Title: Tnn Tenascin N, Rattus norvegicus

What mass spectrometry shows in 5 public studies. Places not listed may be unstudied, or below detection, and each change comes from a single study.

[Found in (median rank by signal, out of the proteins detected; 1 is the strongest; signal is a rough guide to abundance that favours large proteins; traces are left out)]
• periodontal ligament	rank 42 of 190 (1 study)
• biotube graft	rank 390 of 1600 (1 study)
• bone marrow mesenchymal stromal cells	rank 910 of 7300 (1 study)
• skin	rank 520 of 780 (1 study)
• astrocytes	rank 2500 of 3700 (1 study)